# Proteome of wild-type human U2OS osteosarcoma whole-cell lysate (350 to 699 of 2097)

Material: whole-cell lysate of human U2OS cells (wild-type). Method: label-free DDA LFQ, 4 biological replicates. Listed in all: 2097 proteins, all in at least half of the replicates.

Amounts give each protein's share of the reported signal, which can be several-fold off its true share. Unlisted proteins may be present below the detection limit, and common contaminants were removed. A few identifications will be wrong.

| gene | accession | description | abundance (ppm) |
| --- | --- | --- | --- |
| CALD1 | Q05682 | Caldesmon | 370 |
| TAGLN2 | P37802 | Transgelin-2 | 370 |
| TRIM28 | Q13263 | Transcription intermediary factor 1-beta | 370 |
| RPL26 | P61254 | Large ribosomal subunit protein uL24 | 370 |
| MCM7 | P33993 | DNA replication licensing factor MCM7 | 370 |
| HSPA4 | P34932 | Heat shock 70 kDa protein 4 | 370 |
| SNRPA | P09012 | U1 small nuclear ribonucleoprotein A | 370 |
| DLAT | P10515 | Dihydrolipoyllysine-residue acetyltransferase component of pyruvate dehydrogenase complex, mitochondrial | 370 |
| UQCRB | P14927 | Cytochrome b-c1 complex subunit 7 | 370 |
| DDX3X/DDX3Y | O00571 | ATP-dependent RNA helicase DDX3X | 370 |
| G6PD | P11413 | Glucose-6-phosphate 1-dehydrogenase | 370 |
| TOP1 | P11387 | DNA topoisomerase 1 | 360 |
| SND1 | Q7KZF4 | Staphylococcal nuclease domain-containing protein 1 | 360 |
| MTHFD1L | Q6UB35 | Monofunctional C1-tetrahydrofolate synthase, mitochondrial | 360 |
| CSE1L | P55060 | Exportin-2 | 360 |
| PSIP1 | O75475 | PC4 and SFRS1-interacting protein | 360 |
| ADAR | P55265 | Double-stranded RNA-specific adenosine deaminase | 360 |
| KHDRBS1 | Q07666 | KH domain-containing, RNA-binding, signal transduction-associated protein 1 | 360 |
| SLC25A13 | Q9UJS0 | Electrogenic aspartate/glutamate antiporter SLC25A13, mitochondrial | 360 |
| UQCRFS1/UQCRFS1P1 | P47985 | Cytochrome b-c1 complex subunit Rieske, mitochondrial | 360 |
| TFAM | Q00059 | Transcription factor A, mitochondrial | 350 |
| LSS | P48449 | Lanosterol synthase | 350 |
| SLC25A10 | Q9UBX3 | Mitochondrial dicarboxylate carrier | 350 |
| IMPDH2 | P12268 | Inosine-5'-monophosphate dehydrogenase 2 | 350 |
| ETFB | P38117 | Electron transfer flavoprotein subunit beta | 350 |
| PPIF | P30405 | Peptidyl-prolyl cis-trans isomerase F, mitochondrial | 350 |
| AFG3L2 | Q9Y4W6 | Mitochondrial inner membrane m-AAA protease component AFG3L2 | 350 |
| RANBP2 | P49792 | E3 SUMO-protein ligase RanBP2 | 350 |
| CALU | O43852 | Calumenin | 350 |
| CDC42 | P60953 | Cell division control protein 42 homolog | 350 |
| P3H1 | Q32P28 | Prolyl 3-hydroxylase 1 | 350 |
| JUP | P14923 | Junction plakoglobin | 350 |
| TUBB8 | Q3ZCM7 | Tubulin beta-8 chain | 350 |
| ACIN1 | Q9UKV3 | Apoptotic chromatin condensation inducer in the nucleus | 340 |
| STIP1 | P31948 | Stress-induced-phosphoprotein 1 | 340 |
| DHX15 | O43143 | ATP-dependent RNA helicase DHX15 | 340 |
| RPL11 | P62913 | Large ribosomal subunit protein uL5 | 340 |
| FSCN1 | Q16658 | Fascin | 340 |
| CD44 | P16070 | CD44 antigen | 340 |
| MTCH2 | Q9Y6C9 | Mitochondrial carrier homolog 2 | 340 |
| PRDX4 | Q13162 | Peroxiredoxin-4 | 340 |
| ERO1A | Q96HE7 | ERO1-like protein alpha | 330 |
| PDHA1 | P08559 | Pyruvate dehydrogenase E1 component subunit alpha, somatic form, mitochondrial | 330 |
| PGK1 | P00558 | Phosphoglycerate kinase 1 | 330 |
| DAG1 | Q14118 | Dystroglycan 1 | 330 |
| SRSF6 | Q13247 | Serine/arginine-rich splicing factor 6 | 330 |
| PFN1 | P07737 | Profilin-1 | 330 |
| PRDX5 | P30044 | Peroxiredoxin-5, mitochondrial | 330 |
| CPOX | P36551 | Oxygen-dependent coproporphyrinogen-III oxidase, mitochondrial | 330 |
| GSTP1 | P09211 | Glutathione S-transferase P | 330 |
| COX6C | P09669 | Cytochrome c oxidase subunit 6C | 320 |
| U2AF1 | Q01081 | Splicing factor U2AF 35 kDa subunit | 320 |
| PGRMC1 | O00264 | Membrane-associated progesterone receptor component 1 | 320 |
| MTHFD2 | P13995 | Bifunctional methylenetetrahydrofolate dehydrogenase/cyclohydrolase, mitochondrial | 320 |
| MDC1 | Q14676 | Mediator of DNA damage checkpoint protein 1 | 320 |
| OCIAD2 | Q56VL3 | OCIA domain-containing protein 2 | 320 |
| CBX1 | P83916 | Chromobox protein homolog 1 | 320 |
| H3-3A | P84243 | Histone H3.3 | 320 |
| MOGS | Q13724 | Mannosyl-oligosaccharide glucosidase | 320 |
| FKBP4 | Q02790 | Peptidyl-prolyl cis-trans isomerase FKBP4 | 320 |
| CTSB | P07858 | Cathepsin B | 310 |
| PGAM5 | Q96HS1 | Serine/threonine-protein phosphatase PGAM5, mitochondrial | 310 |
| HMGB1/HMGB1P1 | P09429 | High mobility group protein B1 | 310 |
| TARDBP | Q13148 | TAR DNA-binding protein 43 | 310 |
| EMD | P50402 | Emerin | 310 |
| HCFC1 | P51610 | Host cell factor 1 | 310 |
| RPL21 | P46778 | Large ribosomal subunit protein eL21 | 310 |
| RAB1B | Q9H0U4 | Ras-related protein Rab-1B | 310 |
| P4HA1 | P13674 | Prolyl 4-hydroxylase subunit alpha-1 | 310 |
| NSDHL | Q15738 | Sterol-4-alpha-carboxylate 3-dehydrogenase, decarboxylating | 310 |
| MCM4 | P33991 | DNA replication licensing factor MCM4 | 310 |
| AP2B1 | P63010 | AP-2 complex subunit beta | 310 |
| CD9 | P21926 | CD9 antigen | 300 |
| C1QBP | Q07021 | Complement component 1 Q subcomponent-binding protein, mitochondrial | 300 |
| GRSF1 | Q12849 | G-rich sequence factor 1 | 300 |
| SMARCC1 | Q92922 | SWI/SNF complex subunit SMARCC1 | 300 |
| RBM3 | P98179 | RNA-binding protein 3 | 300 |
| SLC25A6 | P12236 | ADP/ATP translocase 3 | 300 |
| RHOA | P61586 | Transforming protein RhoA | 300 |
| RPL22 | P35268 | Large ribosomal subunit protein eL22 | 300 |
| TPM2 | P07951 | Tropomyosin beta chain | 300 |
| SRRM2 | Q9UQ35 | Serine/arginine repetitive matrix protein 2 | 300 |
| LIMA1 | Q9UHB6 | LIM domain and actin-binding protein 1 | 300 |
| CCAR2 | Q8N163 | Cell cycle and apoptosis regulator protein 2 | 300 |
| CCDC47 | Q96A33 | PAT complex subunit CCDC47 | 300 |
| SEC22B | O75396 | Vesicle-trafficking protein SEC22b | 290 |
| ALDH7A1 | P49419 | Alpha-aminoadipic semialdehyde dehydrogenase | 290 |
| RPL36A | P83881 | Large ribosomal subunit protein eL42 | 290 |
| FAF2 | Q96CS3 | FAS-associated factor 2 | 290 |
| RBM39 | Q14498 | RNA-binding protein 39 | 280 |
| TPM3 | P06753 | Tropomyosin alpha-3 chain | 280 |
| PNPT1 | Q8TCS8 | Polyribonucleotide nucleotidyltransferase 1, mitochondrial | 280 |
| SNRPF | P62306 | Small nuclear ribonucleoprotein F | 280 |
| TMEM43 | Q9BTV4 | Transmembrane protein 43 | 280 |
| MAGEA4 | P43358 | Melanoma-associated antigen 4 | 280 |
| TJP1 | Q07157 | Tight junction protein 1 | 280 |
| RPL30 | P62888 | Large ribosomal subunit protein eL30 | 280 |
| DNAJB11 | Q9UBS4 | DnaJ homolog subfamily B member 11 | 280 |
| TCOF1 | Q13428 | Treacle protein | 280 |
| BRIX1 | Q8TDN6 | Ribosome biogenesis protein BRX1 homolog | 280 |
| HP1BP3 | Q5SSJ5 | Heterochromatin protein 1-binding protein 3 | 280 |
| RPL13A | P40429 | Large ribosomal subunit protein uL13 | 280 |
| LAMP1 | P11279 | Lysosome-associated membrane glycoprotein 1 | 270 |
| SCRIB | Q14160 | Protein scribble homolog | 270 |
| EIF3A | Q14152 | Eukaryotic translation initiation factor 3 subunit A | 270 |
| SRSF10 | O75494 | Serine/arginine-rich splicing factor 10 | 270 |
| OXCT1 | P55809 | Succinyl-CoA:3-ketoacid coenzyme A transferase 1, mitochondrial | 270 |
| LBR | Q14739 | Delta(14)-sterol reductase LBR | 270 |
| GNB1 | P62873 | Guanine nucleotide-binding protein G(I)/G(S)/G(T) subunit beta-1 | 270 |
| LRPAP1 | P30533 | Alpha-2-macroglobulin receptor-associated protein | 270 |
| RUVBL1 | Q9Y265 | RuvB-like 1 | 270 |
| NSF | P46459 | Vesicle-fusing ATPase | 270 |
| DKC1 | O60832 | H/ACA ribonucleoprotein complex subunit DKC1 | 270 |
| SMC1A | Q14683 | Structural maintenance of chromosomes protein 1A | 270 |
| RBM25 | P49756 | RNA-binding protein 25 | 270 |
| YES1 | P07947 | Tyrosine-protein kinase Yes | 270 |
| RPL9 | P32969 | Large ribosomal subunit protein uL6 | 270 |
| SON | P18583 | Protein SON | 270 |
| ALDH1B1 | P30837 | Aldehyde dehydrogenase X, mitochondrial | 270 |
| RPL24 | P83731 | Large ribosomal subunit protein eL24 | 260 |
| CAV1 | Q03135 | Caveolin-1 | 260 |
| H1-4 | P10412 | Histone H1.4 | 260 |
| ATP1B3 | P54709 | Sodium/potassium-transporting ATPase subunit beta-3 | 260 |
| L1CAM | P32004 | Neural cell adhesion molecule L1 | 260 |
| PDCD11 | Q14690 | Protein RRP5 homolog | 260 |
| NDUFS2 | O75306 | NADH dehydrogenase [ubiquinone] iron-sulfur protein 2, mitochondrial | 260 |
| RPS27 | P42677 | Small ribosomal subunit protein eS27 | 260 |
| PAICS | P22234 | Bifunctional phosphoribosylaminoimidazole carboxylase/phosphoribosylaminoimidazole succinocarboxamide synthetase | 260 |
| PABPN1 | Q86U42 | Polyadenylate-binding protein 2 | 260 |
| NDUFA9 | Q16795 | NADH dehydrogenase [ubiquinone] 1 alpha subcomplex subunit 9, mitochondrial | 250 |
| PCNA | P12004 | Proliferating cell nuclear antigen | 250 |
| LONP1 | P36776 | Lon protease homolog, mitochondrial | 250 |
| HNRNPH2 | P55795 | Heterogeneous nuclear ribonucleoprotein H2 | 250 |
| RPS21 | P63220 | Small ribosomal subunit protein eS21 | 250 |
| RAB2A | P61019 | Ras-related protein Rab-2A | 250 |
| SMARCA4 | P51532 | SWI/SNF-related matrix-associated actin-dependent regulator of chromatin subfamily A member 4 | 250 |
| MCM3 | P25205 | DNA replication licensing factor MCM3 | 250 |
| ME2 | P23368 | NAD-dependent malic enzyme, mitochondrial | 250 |
| SNRNP40 | Q96DI7 | U5 small nuclear ribonucleoprotein 40 kDa protein | 250 |
| MRTO4 | Q9UKD2 | mRNA turnover protein 4 homolog | 250 |
| ATP5MG | O75964 | ATP synthase F(0) complex subunit g, mitochondrial | 250 |
| MTHFD1 | P11586 | C-1-tetrahydrofolate synthase, cytoplasmic | 250 |
| PCBP2 | Q15366 | Poly(rC)-binding protein 2 | 250 |
| PTRH2 | Q9Y3E5 | Peptidyl-tRNA hydrolase 2, mitochondrial | 250 |
| RPS25 | P62851 | Small ribosomal subunit protein eS25 | 250 |
| U2AF2 | P26368 | Splicing factor U2AF 65 kDa subunit | 250 |
| RANGAP1 | P46060 | Ran GTPase-activating protein 1 | 250 |
| TAF15 | Q92804 | TATA-binding protein-associated factor 2N | 250 |
| IGF2R | P11717 | Cation-independent mannose-6-phosphate receptor | 250 |
| TMED9 | Q9BVK6 | Transmembrane emp24 domain-containing protein 9 | 250 |
| PGAM1 | P18669 | Phosphoglycerate mutase 1 | 250 |
| RPL31 | P62899 | Large ribosomal subunit protein eL31 | 250 |
| GALNT2 | Q10471 | Polypeptide N-acetylgalactosaminyltransferase 2 | 250 |
| ADNP | Q9H2P0 | Activity-dependent neuroprotector homeobox protein | 250 |
| MCM2 | P49736 | DNA replication licensing factor MCM2 | 240 |
| DDX1 | Q92499 | ATP-dependent RNA helicase DDX1 | 240 |
| DLST | P36957 | Dihydrolipoyllysine-residue succinyltransferase component of 2-oxoglutarate dehydrogenase complex, mitochondrial | 240 |
| SSR4 | P51571 | Translocon-associated protein subunit delta | 240 |
| TP53BP1 | Q12888 | TP53-binding protein 1 | 240 |
| OPA1 | O60313 | Dynamin-like GTPase OPA1, mitochondrial | 240 |
| RTCB | Q9Y3I0 | RNA-splicing ligase RtcB homolog | 240 |
| SF3A3 | Q12874 | Splicing factor 3A subunit 3 | 240 |
| UQCRQ | O14949 | Cytochrome b-c1 complex subunit 8 | 240 |
| NIPSNAP1 | Q9BPW8 | Protein NipSnap homolog 1 | 240 |
| ATL3 | Q6DD88 | Atlastin-3 | 240 |
| GRPEL1 | Q9HAV7 | GrpE protein homolog 1, mitochondrial | 240 |
| CYB5B | O43169 | Cytochrome b5 type B | 240 |
| TIMM44 | O43615 | Mitochondrial import inner membrane translocase subunit TIM44 | 240 |
| NOLC1 | Q14978 | Nucleolar and coiled-body phosphoprotein 1 | 240 |
| UBA1 | P22314 | Ubiquitin-like modifier-activating enzyme 1 | 240 |
| GPD2 | P43304 | Glycerol-3-phosphate dehydrogenase, mitochondrial | 240 |
| AHCY | P23526 | Adenosylhomocysteinase | 240 |
| XRN2 | Q9H0D6 | 5'-3' exoribonuclease 2 | 240 |
| HM13 | Q8TCT9 | Signal peptide peptidase | 240 |
| RRP1B | Q14684 | Ribosomal RNA processing protein 1 homolog B | 240 |
| RUVBL2 | Q9Y230 | RuvB-like 2 | 240 |
| RAB5C | P51148 | Ras-related protein Rab-5C | 230 |
| KARS1 | Q15046 | Lysine--tRNA ligase | 230 |
| ERP44 | Q9BS26 | Endoplasmic reticulum resident protein 44 | 230 |
| RPL27A | P46776 | Large ribosomal subunit protein uL15 | 230 |
| HNRNPUL2 | Q1KMD3 | Heterogeneous nuclear ribonucleoprotein U-like protein 2 | 230 |
| SRPRA | P08240 | Signal recognition particle receptor subunit alpha | 230 |
| EIF4G1 | Q04637 | Eukaryotic translation initiation factor 4 gamma 1 | 230 |
| ATAD3A | Q9NVI7 | ATPase family AAA domain-containing protein 3A | 230 |
| ATAD2 | Q6PL18 | ATPase family AAA domain-containing protein 2 | 230 |
| WDR43 | Q15061 | WD repeat-containing protein 43 | 230 |
| RAP1B/RAP1BL | P61224 | Ras-related protein Rap-1b | 230 |
| RAB6B | Q9NRW1 | Ras-related protein Rab-6B | 230 |
| BAG2 | O95816 | BAG family molecular chaperone regulator 2 | 230 |
| BAZ1B | Q9UIG0 | Tyrosine-protein kinase BAZ1B | 230 |
| SGPL1 | O95470 | Sphingosine-1-phosphate lyase 1 | 230 |
| IDH3B | O43837 | Isocitrate dehydrogenase [NAD] subunit beta, mitochondrial | 220 |
| ZFR | Q96KR1 | Zinc finger RNA-binding protein | 220 |
| BCAM | P50895 | Basal cell adhesion molecule | 220 |
| IARS2 | Q9NSE4 | Isoleucine--tRNA ligase, mitochondrial | 220 |
| SFN | P31947 | 14-3-3 protein sigma | 220 |
| SUCLG1 | P53597 | Succinate--CoA ligase [ADP/GDP-forming] subunit alpha, mitochondrial | 220 |
| SEC61A1 | P61619 | Protein transport protein Sec61 subunit alpha isoform 1 | 220 |
| MT-CO2 | P00403 | Cytochrome c oxidase subunit 2 | 220 |
| DARS1 | P14868 | Aspartate--tRNA ligase, cytoplasmic | 220 |
| ALDH2 | P05091 | Aldehyde dehydrogenase, mitochondrial | 220 |
| QARS1 | P47897 | Glutamine--tRNA ligase | 220 |
| RAB10 | P61026 | Ras-related protein Rab-10 | 220 |
| SCP2 | P22307 | Sterol carrier protein 2 | 220 |
| GATD3 | P0DPI2 | Glutamine amidotransferase-like class 1 domain-containing protein 3, mitochondrial | 220 |
| AIFM1 | O95831 | Apoptosis-inducing factor 1, mitochondrial | 220 |
| MTREX | P42285 | Exosome RNA helicase MTR4 | 220 |
| CCDC12 | Q8WUD4 | Coiled-coil domain-containing protein 12 | 220 |
| DYNLL1 | P63167 | Dynein light chain 1, cytoplasmic | 220 |
| TKT | P29401 | Transketolase | 220 |
| CAPZA1 | P52907 | F-actin-capping protein subunit alpha-1 | 220 |
| DEK | P35659 | Protein DEK | 220 |
| PUF60 | Q9UHX1 | Poly(U)-binding-splicing factor PUF60 | 220 |
| CAPZB | P47756 | F-actin-capping protein subunit beta | 220 |
| MCM5 | P33992 | DNA replication licensing factor MCM5 | 220 |
| DHX30 | Q7L2E3 | ATP-dependent RNA helicase DHX30 | 220 |
| FKBP10 | Q96AY3 | Peptidyl-prolyl cis-trans isomerase FKBP10 | 220 |
| PHGDH | O43175 | D-3-phosphoglycerate dehydrogenase | 220 |
| PSAP | P07602 | Prosaposin | 220 |
| HLA-A | P04439 | HLA class I histocompatibility antigen, A alpha chain | 210 |
| CNP | P09543 | 2',3'-cyclic-nucleotide 3'-phosphodiesterase | 210 |
| ECI1 | P42126 | Enoyl-CoA delta isomerase 1, mitochondrial | 210 |
| PDLIM4 | P50479 | PDZ and LIM domain protein 4 | 210 |
| SRSF4 | Q08170 | Serine/arginine-rich splicing factor 4 | 210 |
| PA2G4 | Q9UQ80 | Proliferation-associated protein 2G4 | 210 |
| AHNAK2 | Q8IVF2 | Protein AHNAK2 | 210 |
| PLRG1 | O43660 | Pleiotropic regulator 1 | 210 |
| CHCHD2/CHCHD2P9 | Q9Y6H1 | Coiled-coil-helix-coiled-coil-helix domain-containing protein 2 | 210 |
| FXR1 | P51114 | RNA-binding protein FXR1 | 210 |
| RPS10 | P46783 | Small ribosomal subunit protein eS10 | 210 |
| HDAC1 | Q13547 | Histone deacetylase 1 | 210 |
| OGDH | Q02218 | 2-oxoglutarate dehydrogenase complex component E1 | 210 |
| ATP1B1 | P05026 | Sodium/potassium-transporting ATPase subunit beta-1 | 210 |
| RPL29 | P47914 | Large ribosomal subunit protein eL29 | 210 |
| SMC3 | Q9UQE7 | Structural maintenance of chromosomes protein 3 | 210 |
| MTA2 | O94776 | Metastasis-associated protein MTA2 | 200 |
| SPCS2 | Q15005 | Signal peptidase complex subunit 2 | 200 |
| OCIAD1 | Q9NX40 | OCIA domain-containing protein 1 | 200 |
| NUP155 | O75694 | Nuclear pore complex protein Nup155 | 200 |
| SOD2 | P04179 | Superoxide dismutase [Mn], mitochondrial | 200 |
| RBM4 | Q9BWF3 | RNA-binding protein 4 | 200 |
| EBNA1BP2 | Q99848 | Probable rRNA-processing protein EBP2 | 200 |
| ANXA5 | P08758 | Annexin A5 | 200 |
| CAPRIN1 | Q14444 | Caprin-1 | 200 |
| CSTF2 | P33240 | Cleavage stimulation factor subunit 2 | 200 |
| MAP4 | P27816 | Microtubule-associated protein 4 | 200 |
| ACOT1 | Q86TX2 | Acyl-coenzyme A thioesterase 1 | 200 |
| RPL38 | P63173 | Large ribosomal subunit protein eL38 | 190 |
| SMU1 | Q2TAY7 | WD40 repeat-containing protein SMU1 | 190 |
| RPS23 | P62266 | Small ribosomal subunit protein uS12 | 190 |
| SLTM | Q9NWH9 | SAFB-like transcription modulator | 190 |
| CRTAP | O75718 | Cartilage-associated protein | 190 |
| SLC7A5 | Q01650 | Large neutral amino acids transporter small subunit 1 | 190 |
| NDUFV1 | P49821 | NADH dehydrogenase [ubiquinone] flavoprotein 1, mitochondrial | 190 |
| RRP12 | Q5JTH9 | RRP12-like protein | 190 |
| GNAI3 | P08754 | Guanine nucleotide-binding protein G(i) subunit alpha-3 | 190 |
| CBX5 | P45973 | Chromobox protein homolog 5 | 190 |
| CRYZ | Q08257 | Quinone oxidoreductase | 190 |
| COMT | P21964 | Catechol O-methyltransferase | 190 |
| CAP1 | Q01518 | Adenylyl cyclase-associated protein 1 | 190 |
| HMOX2 | P30519 | Heme oxygenase 2 | 190 |
| RAB14 | P61106 | Ras-related protein Rab-14 | 190 |
| NDUFA6 | P56556 | NADH dehydrogenase [ubiquinone] 1 alpha subcomplex subunit 6 | 190 |
| HACD3 | Q9P035 | Very-long-chain (3R)-3-hydroxyacyl-CoA dehydratase 3 | 190 |
| PSMD2 | Q13200 | 26S proteasome non-ATPase regulatory subunit 2 | 190 |
| PLOD3 | O60568 | Multifunctional procollagen lysine hydroxylase and glycosyltransferase LH3 | 190 |
| MCM6 | Q14566 | DNA replication licensing factor MCM6 | 190 |
| NAT10 | Q9H0A0 | RNA cytidine acetyltransferase | 190 |
| EIF5A/EIF5AL1 | P63241 | Eukaryotic translation initiation factor 5A-1 | 190 |
| ERH | P84090 | Enhancer of rudimentary homolog | 190 |
| YWHAE | P62258 | 14-3-3 protein epsilon | 190 |
| SF1 | Q15637 | Splicing factor 1 | 190 |
| SUCLG2 | Q96I99 | Succinate--CoA ligase [GDP-forming] subunit beta, mitochondrial | 190 |
| PRPF40A | O75400 | Pre-mRNA-processing factor 40 homolog A | 190 |
| CTSD | P07339 | Cathepsin D | 190 |
| RPL35 | P42766 | Large ribosomal subunit protein uL29 | 180 |
| NAP1L1 | P55209 | Nucleosome assembly protein 1-like 1 | 180 |
| DDB1 | Q16531 | DNA damage-binding protein 1 | 180 |
| UTP18 | Q9Y5J1 | U3 small nucleolar RNA-associated protein 18 homolog | 180 |
| MAGOHB | Q96A72 | Protein mago nashi homolog 2 | 180 |
| RARS1 | P54136 | Arginine--tRNA ligase, cytoplasmic | 180 |
| RPL36 | Q9Y3U8 | Large ribosomal subunit protein eL36 | 180 |
| NUP98 | P52948 | Nuclear pore complex protein Nup98-Nup96 | 180 |
| ITGAV | P06756 | Integrin alpha-V | 180 |
| NUP93 | Q8N1F7 | Nuclear pore complex protein Nup93 | 180 |
| CAT | P04040 | Catalase | 180 |
| IPO4 | Q8TEX9 | Importin-4 | 180 |
| PCYOX1 | Q9UHG3 | Prenylcysteine oxidase 1 | 180 |
| IDH3A | P50213 | Isocitrate dehydrogenase [NAD] subunit alpha, mitochondrial | 180 |
| CELF1 | Q92879 | CUGBP Elav-like family member 1 | 180 |
| MRPS7 | Q9Y2R9 | Small ribosomal subunit protein uS7m | 180 |
| TOR1AIP1 | Q5JTV8 | Torsin-1A-interacting protein 1 | 180 |
| EIF2S3/EIF2S3B | P41091 | Eukaryotic translation initiation factor 2 subunit 3 | 180 |
| SRP14 | P37108 | Signal recognition particle 14 kDa protein | 180 |
| NOMO1 | Q15155 | BOS complex subunit NOMO1 | 180 |
| SSRP1 | Q08945 | FACT complex subunit SSRP1 | 180 |
| HLA-C | P10321 | HLA class I histocompatibility antigen, C alpha chain | 180 |
| YWHAB | P31946 | 14-3-3 protein beta/alpha | 180 |
| RPL28 | P46779 | Large ribosomal subunit protein eL28 | 180 |
| SDHB | P21912 | Succinate dehydrogenase [ubiquinone] iron-sulfur subunit, mitochondrial | 180 |
| TUBB6 | Q9BUF5 | Tubulin beta-6 chain | 170 |
| TPX2 | Q9ULW0 | Targeting protein for Xklp2 | 170 |
| CHCHD3 | Q9NX63 | MICOS complex subunit MIC19 | 170 |
| ACTL6A | O96019 | Actin-like protein 6A | 170 |
| AP2M1 | Q96CW1 | AP-2 complex subunit mu | 170 |
| TIMM50 | Q3ZCQ8 | Mitochondrial import inner membrane translocase subunit TIM50 | 170 |
| EIF3C/EIF3CL | Q99613 | Eukaryotic translation initiation factor 3 subunit C | 170 |
| EIF3B | P55884 | Eukaryotic translation initiation factor 3 subunit B | 170 |
| RPL35A | P18077 | Large ribosomal subunit protein eL33 | 170 |
| ZNF326 | Q5BKZ1 | DBIRD complex subunit ZNF326 | 170 |
| RAE1 | P78406 | mRNA export factor RAE1 | 170 |
| CADM4 | Q8NFZ8 | Cell adhesion molecule 4 | 170 |
| SNW1 | Q13573 | SNW domain-containing protein 1 | 170 |
| ILVBL | A1L0T0 | 2-hydroxyacyl-CoA lyase 2 | 170 |
| ZNF638 | Q14966 | Zinc finger protein 638 | 170 |
| DDX47 | Q9H0S4 | Probable ATP-dependent RNA helicase DDX47 | 170 |
| MRPL15 | Q9P015 | Large ribosomal subunit protein uL15m | 170 |
| EIF2S1 | P05198 | Eukaryotic translation initiation factor 2 subunit 1 | 170 |
| RPS26/RPS26P11 | P62854 | Small ribosomal subunit protein eS26 | 170 |
| SRSF2 | Q01130 | Serine/arginine-rich splicing factor 2 | 170 |
| DPYSL2 | Q16555 | Dihydropyrimidinase-related protein 2 | 160 |
| RBM8A | Q9Y5S9 | RNA-binding protein 8A | 160 |
| LETM1 | O95202 | Mitochondrial proton/calcium exchanger protein | 160 |
| ETHE1 | O95571 | Persulfide dioxygenase ETHE1, mitochondrial | 160 |
| COLGALT1 | Q8NBJ5 | Procollagen galactosyltransferase 1 | 160 |
| MACROH2A2 | Q9P0M6 | Core histone macro-H2A.2 | 160 |
| RAB18 | Q9NP72 | Ras-related protein Rab-18 | 160 |
| PLXNB2 | O15031 | Plexin-B2 | 160 |
| DAZAP1 | Q96EP5 | DAZ-associated protein 1 | 160 |
| ABHD10 | Q9NUJ1 | Palmitoyl-protein thioesterase ABHD10, mitochondrial | 160 |
| PDLIM7 | Q9NR12 | PDZ and LIM domain protein 7 | 160 |
| DNAJC10 | Q8IXB1 | DnaJ homolog subfamily C member 10 | 160 |
| SLC1A5 | Q15758 | Neutral amino acid transporter B(0) | 160 |
| SNRPA1 | P09661 | U2 small nuclear ribonucleoprotein A' | 160 |
| HSPH1 | Q92598 | Heat shock protein 105 kDa | 160 |
| NDUFS3 | O75489 | NADH dehydrogenase [ubiquinone] iron-sulfur protein 3, mitochondrial | 160 |
| SQLE | Q14534 | Squalene monooxygenase | 160 |
| SART1 | O43290 | U4/U6.U5 tri-snRNP-associated protein 1 | 160 |
| SNRPE | P62304 | Small nuclear ribonucleoprotein E | 160 |
| TRMT10C | Q7L0Y3 | tRNA methyltransferase 10 homolog C | 160 |
| XPO1 | O14980 | Exportin-1 | 160 |
| SLC2A1 | P11166 | Solute carrier family 2, facilitated glucose transporter member 1 | 150 |
| SLC16A1 | P53985 | Monocarboxylate transporter 1 | 150 |
| MRPS34 | P82930 | Small ribosomal subunit protein mS34 | 150 |
| SF3A2 | Q15428 | Splicing factor 3A subunit 2 | 150 |
| SMARCC2 | Q8TAQ2 | SWI/SNF complex subunit SMARCC2 | 150 |
| CHTOP | Q9Y3Y2 | Chromatin target of PRMT1 protein | 150 |
| FEN1 | P39748 | Flap endonuclease 1 | 150 |
| FTSJ3 | Q8IY81 | pre-rRNA 2'-O-ribose RNA methyltransferase FTSJ3 | 150 |
| MYBBP1A | Q9BQG0 | Myb-binding protein 1A | 150 |